DYNC1LI2 Dynein light intermediate chain, Sus scrofa

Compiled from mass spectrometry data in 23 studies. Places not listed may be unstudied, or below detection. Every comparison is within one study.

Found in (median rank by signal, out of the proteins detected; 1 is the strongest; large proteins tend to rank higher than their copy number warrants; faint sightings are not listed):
- pituitary gland [rank 530 of 6400 (1 study)]
- caudate nucleus [rank 720 of 5100 (1 study)]
- skeletal muscle [rank 670 of 3000 (1 study)]
- endometrium [rank 890 of 5100 (1 study)]
- left ventricle [rank 920 of 5000 (1 study)]
- cerebral cortex [rank 950 of 4600 (1 study)]
- lung [rank 1000 of 4600 (1 study)]
- right atrium [rank 1100 of 5200 (1 study)]
- pancreatic ductal organoids [rank 1400 of 8300 (1 study)]
- left atrium [rank 1100 of 5200 (1 study)]
- right ventricle [rank 1100 of 5000 (1 study)]
- skeletal muscle [rank 450 of 780 (1 study)]
- lung lower lobe [rank 980 of 3200 (1 study)]
- lung upper lobe [rank 970 of 2900 (1 study)]
- lung [rank 1200 of 4200 (2 studies, 1100 to 1300)]
- pancreas [rank 1500 of 6500 (2 studies, 1200 to 1700)]
- duodenum [rank 1200 of 3500 (1 study)]
- longissimus dorsi muscle [rank 1400 of 5100 (1 study)]
- breast [rank 980 of 2200 (1 study)]
- artery [rank 970 of 2100 (1 study)]
- granulosa cells [rank 1500 of 4300 (1 study)]
- heart left ventricle [rank 1500 of 3500 (1 study)]
- stomach fundus [rank 1300 of 2400 (1 study)]
- liver [rank 2100 of 5600 (1 study)]
- anterior pituitary cells [rank 2400 of 6400 (1 study)]
- IPEC-J2 cells [rank 1400 of 2000 (1 study)]
- distal colon [rank 1800 of 3200 (1 study)]
- heart [rank 1600 of 2400 (1 study)]
- kidney [rank 1900 of 3300 (1 study)]
- airway leukocytes [rank 1600 of 2400 (1 study)]
- ileum [rank 2000 of 3300 (1 study)]
- cecum [rank 2400 of 3500 (1 study)]
- proximal colon [rank 2400 of 3500 (1 study)]